**STMN4 – Stathmin-4 in Homo sapiens**

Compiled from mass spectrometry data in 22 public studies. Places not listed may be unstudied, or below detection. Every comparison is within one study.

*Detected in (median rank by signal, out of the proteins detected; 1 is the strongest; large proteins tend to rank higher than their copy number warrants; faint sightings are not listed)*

MAST109 cells; rank 640 of 8700 (1 study)
KCNR cells; rank 860 of 8700 (1 study)
Mast97 cells; rank 960 of 8700 (1 study)
hippocampus; rank 1900 of 5300 (1 study)
entorhinal cortex; rank 2000 of 4800 (1 study)
CA1 region of hippocampus; rank 2100 of 5300 (1 study)
iPSC-derived midbrain dopaminergic neurons; rank 2500 of 6800 (2 studies, 1300 to 3700)
induced neurons; rank 3000 of 8100 (2 studies, 2200 to 3900)
iPSC-derived neuronal cells; rank 3100 of 7600 (1 study)
cortical organoids; rank 2800 of 5500 (2 studies, 2400 to 3200)
cerebral organoids; rank 3300 of 7800 (1 study)
iPSC-derived dopaminergic neurons; rank 3600 of 8800 (1 study)
HFFF-TERT fibroblasts (Homo sapiens with Vaccinia virus); rank 3500 of 6900 (2 studies, 3200 to 3800)
iPSC-derived neurons; rank 3700 of 7500 (2 studies, 3400 to 4100)
HFFF-TERT fibroblasts; rank 3600 of 6900 (2 studies, 3000 to 4200)
perirhinal cortex; rank 3100 of 4900 (1 study)
iPSC-derived neural cells; rank 4200 of 8300 (1 study)
prefrontal cortex; rank 4600 of 8500 (1 study)
Huh7 cells; rank 4300 of 6500 (1 study)

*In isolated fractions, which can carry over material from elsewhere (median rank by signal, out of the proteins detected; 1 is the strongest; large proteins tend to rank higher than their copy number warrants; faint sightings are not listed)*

neuroblastoma xenograft, plasma membrane; rank 710 of 4400 (1 study)

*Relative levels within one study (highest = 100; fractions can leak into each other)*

haematopoietic and lymphoid cancer cell lines 100, autonomic ganglia cancer cell lines 52, bone cancer cell lines 36, urinary tract cancer cells 32, down to upper aerodigestive tract cancer cell lines 11

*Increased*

human cerebral organoids derived from stem cells | day 43 vs day 0 of differentiation | 1.8× (n=4)
10-week cortical organoids differentiated from human induced pluripotent stem cells vs human induced pluripotent stem cells (UCLiOO017-A-1 line) | cortical organoids (IDMA medium) vs undifferentiated iPSCs | quantified only in IDMA organoid (n=3)
10-week cortical organoids differentiated from human induced pluripotent stem cells vs human induced pluripotent stem cells (UCLiOO017-A-1 line) | cortical organoids (BrainPhys medium) vs undifferentiated iPSCs | quantified only in BrainPhys organoid (n=3)
human hiPSC-derived Ngn2-induced neurons vs human hiPSCs | Ngn2-induced neurons (18 days) vs hiPSCs | 24× (n=2)
human SH-SY5Y neuroblastoma cells | differentiated vs undifferentiated, wild type | quantified only in Diff WT (n=3)

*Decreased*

human HFFF-TERT fibroblasts | vaccinia virus 4 h vs 18 h mock | 1.5× (n=3)
human HFFF-TERT fibroblasts | MG132 (from 2 h after infection) vs no MG132, in vaccinia virus infection at 12 h | 1.5× (n=3)
day-12 induced neurons derived from human H9 embryonic stem cells | Torin vs untreated, in quintuple ER-phagy receptor knockout | 1.3× (n=3)
human iPSC-derived (KOLF2.1J) neurons differentiated for 21 days | H1N1 (MOI 5, 48 h) vs mock infection | 2.1× (n=3)
human iPSC-derived (KOLF2.1J) neurons differentiated for 21 days | HSV-1 (MOI 0.1, 5 days) vs mock infection | 2.8× (n=3)